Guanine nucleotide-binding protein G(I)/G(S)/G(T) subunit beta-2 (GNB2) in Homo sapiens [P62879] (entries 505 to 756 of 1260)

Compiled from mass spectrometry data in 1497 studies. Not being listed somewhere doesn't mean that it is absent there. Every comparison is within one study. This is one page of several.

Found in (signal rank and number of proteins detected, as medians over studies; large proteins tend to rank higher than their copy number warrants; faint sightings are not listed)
* Caki-1 cells	#660 of 2300 (2 studies, 420 to 900)
* mesenchymal stem cells	#980 of 5100 (4 studies, 260 to 2700)
* monocytes	#760 of 3000 (3 studies, 410 to 1400)
* HMy2.C1R cells	#1200 of 7700 (1 study)
* podocytes	#720 of 2700 (2 studies, 680 to 760)
* C-28/I2 cells	#860 of 3800 (1 study)
* neural stem cell spheroids	#720 of 2600 (1 study)
* Ramos cells	#920 of 4300 (4 studies, 840 to 1500)
* HMC3 cells	#1300 of 8200 (1 study)
* SW620 cells	#1000 of 5000 (6 studies, 270 to 3100)
* left ventricle	#1000 of 5000 (5 studies, 510 to 2300)
* ascending colon	#680 of 2300 (1 study)
* HSC-6 cells	#810 of 3200 (1 study)
* CD4+CCR6+ T cells	#1000 of 5000 (1 study)
* A549-ACE2 cells (Homo sapiens with Severe acute respiratory syndrome-related coronavirus)	#1100 of 5700 (1 study)
* induced pluripotent stem cells	#1200 of 7200 (19 studies, middle half 730 to 1600)
* colon organoids	#830 of 3300 (3 studies, 290 to 2500)
* breast tumor	#950 of 4400 (6 studies, 460 to 2600)
* MOLT-4 cells	#1100 of 5600 (2 studies, 630 to 1500)
* BT-549 cells	#1100 of 5900 (4 studies, 590 to 3900)
* 22Rv1 cells	#1000 of 4900 (7 studies, 490 to 1200)
* premotor cortex	#880 of 3700 (1 study)
* amniotic fluid cells	#690 of 2200 (2 studies, 500 to 880)
* LNCaP cells	#1100 of 6100 (6 studies, 880 to 3900)
* tumor	#1100 of 6200 (1 study)
* skeletal muscle	#740 of 2600 (10 studies, middle half 630 to 1200)
* SUIT-2 cells	#730 of 2500 (1 study)
* MKL-1 cells (Homo sapiens with Merkel cell polyomavirus)	#920 of 3900 (1 study)
* HCT116 cells	#1100 of 5500 (26 studies, middle half 740 to 1700)
* HFF-1 cells (Homo sapiens with Monkeypox virus)	#810 of 3000 (1 study)
* PEER cells	#850 of 3400 (1 study)
* NUGC cells	#700 of 2200 (1 study)
* SUIT-2.028 cells	#610 of 1700 (1 study)
* Jurkat cells	#1200 of 6300 (16 studies, middle half 960 to 1300)
* meningioma	#480 of 1100 (3 studies, 150 to 520)
* monocytes (Homo sapiens with Zika virus)	#790 of 2800 (1 study)
* SK-N-BE(2) cells (Homo sapiens with Human alphaherpesvirus 3)	#1100 of 5600 (1 study)
* SK-MEL-28 cells	#1200 of 7000 (2 studies, 440 to 2000)
* Caki-2 cells	#850 of 3300 (1 study)
* 143B cells	#1000 of 4500 (1 study)
* Hs 578T cells	#1100 of 5600 (2 studies, 420 to 1800)
* ALL-SIL cells	#860 of 3300 (1 study)
* regulatory T cells	#840 of 3100 (1 study)
* BLM cells	#1400 of 7700 (1 study)
* A2780 cells	#1200 of 6100 (4 studies, 490 to 1900)
* OECM-1 cells	#1300 of 6700 (1 study)
* pleura	#1200 of 5500 (1 study)
* cytotrophoblast progenitor cells	#840 of 2900 (1 study)
* cardiac microtissue	#890 of 3300 (1 study)
* HEK293T cells	#1100 of 5300 (40 studies, middle half 860 to 1800)
* IGROV1 cells	#1100 of 5200 (1 study)
* RPE1 cells	#960 of 3800 (4 studies, 370 to 1300)
* mitral valve	#680 of 1900 (2 studies, 470 to 880)
* acute myeloid leukemia cells	#1000 of 4300 (1 study)
* UPMD2 cells	#880 of 3200 (1 study)
* kidney tubulointerstitium	#1300 of 6800 (1 study)
* triple-negative breast cancer cells	#750 of 2300 (1 study)
* OVSAHO cells	#1100 of 5000 (1 study)
* abdominal aorta	#390 of 600 (1 study)
* MOLT-16 cells	#920 of 3400 (1 study)
* HPAF-II cells	#980 of 3800 (2 studies, 670 to 1300)
* iPSC-derived cardioids	#1100 of 4600 (1 study)
* P12-ICHIKAWA cells	#920 of 3300 (1 study)
* saliva	#550 of 1200 (1 study)
* infrarenal aorta	#770 of 2300 (1 study)
* LS180 cells	#1700 of 11000 (1 study)
* LP-1 cells	#1400 of 8100 (1 study)
* T47D cells	#1000 of 4200 (6 studies, 470 to 1700)
* cortical plate	#820 of 2600 (1 study)
* heart left ventricle	#1100 of 4300 (4 studies, 870 to 3200)
* MKN cells	#760 of 2200 (1 study)
* retinal pigment epithelium	#1400 of 7100 (1 study)
* bone marrow reticulocytes	#680 of 1700 (1 study)
* tear fluid and conjunctival cells	#540 of 1100 (1 study)
* glioblastoma cells	#950 of 3400 (6 studies, 450 to 3200)
* medulla-derived Silk-Ovarioids	#390 of 580 (1 study)
* ventricular zone	#830 of 2600 (1 study)
* NCI-H929 cells	#1500 of 8500 (1 study)
* stem cell-derived cardiomyocyte aggregates	#1000 of 4000 (1 study)
* CD34+ hematopoietic stem/progenitor cells	#1400 of 7000 (1 study)
* proximal tubular epithelial cells	#1300 of 6400 (1 study)
* BT-474 cells	#1300 of 6100 (3 studies, 380 to 1600)
* cortex-derived Silk-Ovarioids	#400 of 580 (1 study)
* embryonic stem cells	#1400 of 7200 (5 studies, 800 to 4000)
* HL-60 cells	#1100 of 4600 (6 studies, 440 to 2700)
* H1688 cells	#770 of 2200 (1 study)
* right atrium	#1200 of 5200 (2 studies, 700 to 1700)
* HPDE cells	#840 of 2500 (1 study)
* trigeminal ganglion	#800 of 2300 (1 study)
* CD3+ T cells	#930 of 3100 (1 study)
* pancreatic duct-like organoids	#1200 of 5200 (2 studies, 920 to 1500)
* PeTa cells	#1000 of 3700 (1 study)
* Caco-2 cells (Homo sapiens with Severe acute respiratory syndrome coronavirus 2)	#1200 of 5100 (4 studies, 890 to 1800)
* 92-1 cells	#920 of 2900 (1 study)
* HT-1080 cells	#1200 of 5000 (5 studies, 560 to 4400)
* olfactory neuroepithelial cells	#920 of 2900 (1 study)
* SK-OV-3 cells	#1100 of 4400 (4 studies, 1000 to 1400)
* tear fluid	#940 of 3000 (5 studies, 380 to 2100)
* ileum	#1000 of 3500 (1 study)
* ES-2 cells	#1200 of 4800 (1 study)
* wound fluid	#470 of 750 (1 study)
* A549 cells (Homo sapiens with Human adenovirus C serotype 5)	#1300 of 5600 (1 study)
* Patu-T cells	#920 of 2800 (1 study)
* KURAMOCHI cells	#1200 of 5100 (1 study)
* PL45 cells	#870 of 2500 (1 study)
* peripheral blood leukocytes	#1100 of 4100 (1 study)
* KARPAS-45 cells	#1000 of 3400 (1 study)
* aortic smooth muscle cells	#1300 of 5300 (1 study)
* conventional CD4+ T cells	#970 of 3000 (1 study)
* HFF cells infected with parasites (Toxoplasma gondii with Homo sapiens)	#1100 of 4000 (1 study)
* HEK293 cells	#1400 of 5700 (42 studies, middle half 760 to 1800)
* cartilage chondrocytes	#990 of 3100 (1 study)
* Huh-7 Lunet cells	#940 of 2700 (1 study)
* SUP-T1 cells	#1000 of 3100 (1 study)
* MNT-1 cells	#1400 of 5800 (2 studies, 1200 to 1600)
* NB4 cells	#1300 of 4900 (2 studies, 1200 to 1400)
* fibroblasts (Homo sapiens with Human betaherpesvirus 5)	#1500 of 6900 (1 study)
* testis	#820 of 2000 (1 study)
* blastocyst	#1400 of 5800 (1 study)
* CFPAC-1 cells	#880 of 2300 (1 study)
* ovarian carcinoma	#1200 of 4400 (1 study)
* ocular surface	#740 of 1600 (1 study)
* A549 cells (Homo sapiens with Simian adenovirus Y25 with Severe acute respiratory syndrome coronavirus 2)	#1500 of 6400 (1 study)
* HD-MB03 cells	#1200 of 4300 (2 studies, 520 to 1900)
* HPB-ALL cells	#1100 of 3200 (1 study)
* OPM-2 cells	#1700 of 8100 (1 study)
* pancreatic stellate cells	#1200 of 4200 (1 study)
* synovial fibroblasts	#1400 of 6000 (1 study)
* WM-266-4 cells	#920 of 2500 (1 study)
* cardiac fibroblasts	#1100 of 3200 (2 studies, 600 to 1500)
* HepG2 cells	#1500 of 6200 (19 studies, middle half 860 to 1900)
* dermal microvascular endothelial cells	#1500 of 6700 (2 studies, 340 to 2800)
* Caco-2 cells	#1100 of 3600 (6 studies, 98 to 1900)
* carotid atherosclerotic plaque	#1000 of 3000 (2 studies, 530 to 1600)
* pancreas	#1300 of 4500 (5 studies, 440 to 2000)
* myocardium	#1500 of 6000 (1 study)
* HepaRG cells	#900 of 2200 (3 studies, 360 to 970)
* HCA2 fibroblasts	#850 of 2000 (1 study)
* bone marrow stromal stem cells	#1200 of 3700 (1 study)
* thrombus	#810 of 1800 (2 studies, 590 to 1000)
* LS174T cells	#1300 of 4700 (2 studies, 860 to 1800)
* SUM159PT cells	#1400 of 5500 (5 studies, 380 to 4200)
* LS1034 cells	#1700 of 7900 (1 study)
* A549-ACE2 cells (Homo sapiens with Severe acute respiratory syndrome coronavirus 2)	#1400 of 5400 (2 studies, 1100 to 1800)
* A549-ACE2 cells	#1400 of 5400 (2 studies, 1000 to 1900)
* H1944 cells	#1000 of 2700 (1 study)
* menstrual blood-derived mesenchymal stem cells	#710 of 1300 (1 study)
* HEK293A cells	#1300 of 4400 (1 study)
* bronchial epithelial cells	#1500 of 5500 (1 study)
* oral squamous cell carcinoma tissue	#820 of 1700 (1 study)
* blood platelets	#1000 of 2600 (4 studies, 240 to 2300)
* iPSC-derived astrocytes (Homo sapiens with JC polyomavirus)	#1700 of 7600 (1 study)
* LUHMES cells	#1400 of 4700 (2 studies, 930 to 1800)
* HFFF-TERT fibroblasts (Homo sapiens with Human betaherpesvirus 5)	#1700 of 7000 (2 studies, 1200 to 2100)
* UPMM3 cells	#1200 of 3200 (1 study)
* ARPE-19 cells	#1700 of 6600 (2 studies, 600 to 2700)
* Ishikawa cells	#1500 of 5400 (2 studies, 700 to 2300)
* SiHa cells	#780 of 1400 (1 study)
* glioblastoma stem cells	#1100 of 2900 (2 studies, 940 to 1300)
* follicular fluid	#650 of 980 (1 study)
* LN-229 cells	#1100 of 2900 (1 study)
* HPAC cells	#1400 of 4300 (2 studies, 820 to 1900)
* DAOY cells	#1600 of 5900 (2 studies, 530 to 2700)
* medulloblastoma	#1900 of 7700 (2 studies, 740 to 3000)
* colon cancer cells	#1700 of 6100 (1 study)
* KMS-34 cells	#1500 of 4700 (1 study)
* pancreatic stroma	#1600 of 5300 (1 study)
* BPH1 cells	#850 of 1600 (1 study)
* iPS cells	#1300 of 3800 (4 studies, 530 to 1600)
* uterine fluid	#1100 of 2400 (1 study)
* fibroblasts (Homo sapiens with human cytomegalovirus)	#1800 of 6600 (1 study)
* RS4;11 cells	#1600 of 5800 (1 study)
* Capan-2 cells	#1300 of 3700 (2 studies, 860 to 1800)
* bronchial epithelial cells (Homo sapiens with Severe acute respiratory syndrome coronavirus 2)	#1600 of 5400 (1 study)
* RT-112 cells	#1100 of 2600 (2 studies, 590 to 1600)
* 293T cells	#1600 of 5400 (2 studies, 570 to 2600)
* THP-1 cells (Homo sapiens with Mycobacterium marinum)	#1200 of 3100 (1 study)
* HFFF-TERT fibroblasts	#1800 of 6900 (2 studies, 1200 to 2500)
* stratum corneum	#1300 of 3500 (1 study)
* JeKo-1 cells	#1600 of 5500 (1 study)
* naive pluripotent stem cells	#1400 of 4300 (1 study)
* Calu-3 cells (Homo sapiens with Severe acute respiratory syndrome coronavirus 2)	#1900 of 7400 (4 studies, 1000 to 4500)
* iPSC-derived myoblasts	#1700 of 5700 (1 study)
* vertebra	#1700 of 5700 (1 study)
* bronchial epithelial cells (Homo sapiens with Severe acute respiratory syndrome-related coronavirus)	#1600 of 5400 (1 study)
* H4 neuroglioma cells	#1300 of 3500 (1 study)
* thyroid gland	#1200 of 2700 (2 studies, 880 to 1500)
* RPMI-8226 cells	#1800 of 6200 (2 studies, 1700 to 1900)
* SW480 and SW620 cells	#1400 of 3700 (1 study)
* SKM-1 cells	#1800 of 6000 (1 study)
* hepatocyte spheroids	#1300 of 3400 (2 studies, 980 to 1700)
* OCI-AML5 cells	#1800 of 5900 (1 study)
* NB1 cells	#2100 of 8300 (2 studies, 200 to 4000)
* UPMM2 cells	#1300 of 3000 (1 study)
* CHLA-266 cells	#1200 of 2700 (1 study)
* HPNE cells	#1600 of 4900 (1 study)
* OCI-AML2 cells	#1700 of 5200 (2 studies, 1100 to 2300)
* meibomian gland carcinoma cells	#1400 of 3800 (1 study)
* SGBS preadipocytes	#1200 of 2600 (1 study)
* mammary xenograft tumor (Homo sapiens with Mus musculus)	#2100 of 8100 (1 study)
* HFFF-TERT fibroblasts (Homo sapiens with Vaccinia virus)	#2000 of 6900 (2 studies, 1300 to 2700)
* trophectoderm stem cells	#1300 of 3000 (1 study)
* colon	#1600 of 4300 (9 studies, middle half 850 to 1800)
* meninges	#1300 of 2800 (2 studies, 590 to 2000)
* LNCaP AI cells	#2000 of 6700 (1 study)
* ML-2 cells	#1900 of 5800 (1 study)
* intestine	#1100 of 2200 (1 study)
* colon goblet cells	#2000 of 6800 (1 study)
* JJN-3 cells	#2300 of 8400 (1 study)
* UM-UC-3 cells	#1600 of 4100 (2 studies, 560 to 2600)
* WM239A cells	#2100 of 7200 (1 study)
* drain fluid	#960 of 1500 (1 study)
* Ewing sarcoma cells	#2200 of 7300 (1 study)
* olfactory mucosa	#1500 of 3300 (1 study)
* Mono-Mac-6 cells	#2000 of 6000 (1 study)
* exocrine pancreas parenchyma	#2000 of 5900 (1 study)
* Huh7 xenograft tumor (Homo sapiens with Mus musculus)	#1700 of 4400 (1 study)
* PL-21 cells	#2000 of 5700 (1 study)
* HFFF2 cells	#2100 of 6700 (1 study)
* pelvis	#1900 of 5400 (1 study)
* prostate tumor xenograft	#1000 of 1500 (1 study)
* CHP-212 cells	#1100 of 1900 (1 study)
* iPSC-derived neural cells	#2400 of 8300 (1 study)
* MRC-5 cells	#1600 of 3600 (2 studies, 380 to 2800)
* bone marrow plasma cells	#1700 of 3900 (1 study)
* telencephalic organoids	#2000 of 5900 (1 study)
* lymph node perfusate	#1000 of 1500 (1 study)
* cancer cell lines	#2200 of 6600 (1 study)
* skull	#1900 of 5100 (1 study)
* bone marrow leukemic blasts	#1300 of 2200 (1 study)
* SaOS-2 cells	#2300 of 7000 (1 study)
* SW1990 cells	#2300 of 7000 (1 study)
* BxPC-3 cells	#1600 of 3300 (3 studies, 760 to 1600)
* mural thrombus	#1100 of 1700 (1 study)
* BeWo b30 cells	#1700 of 4000 (1 study)
* surgical drain fluid	#1100 of 1700 (1 study)
* PLB-985 cells	#2100 of 5900 (1 study)
* HLE-B3 cells	#1900 of 4600 (1 study)
* OMM2.3 cells	#1600 of 3300 (1 study)
* tumor pericytes	#2100 of 5600 (1 study)
* transplanted colon organoids	#1900 of 4700 (1 study)
* foreskin fibroblasts	#1500 of 3000 (3 studies, 320 to 1800)
* lymphoblastoid cells	#1700 of 3600 (2 studies, 1500 to 1900)
* A673 cells	#2200 of 5900 (2 studies, 1800 to 2500)
* NIH:OVCAR-3 cells	#2000 of 4900 (1 study)
* Kasumi-1 cells	#2000 of 5200 (2 studies, 1700 to 2300)
* carotid artery	#1300 of 2200 (1 study)
* U937 cells	#2100 of 5400 (6 studies, 770 to 3700)
* epidermis of skin equivalent	#1700 of 3700 (1 study)
* NCI-H1568 cells	#2400 of 7200 (1 study)
* HaCaT cells (Homo sapiens with Human alphaherpesvirus 1)	#2200 of 5800 (1 study)
* K029A cells	#2300 of 6300 (1 study)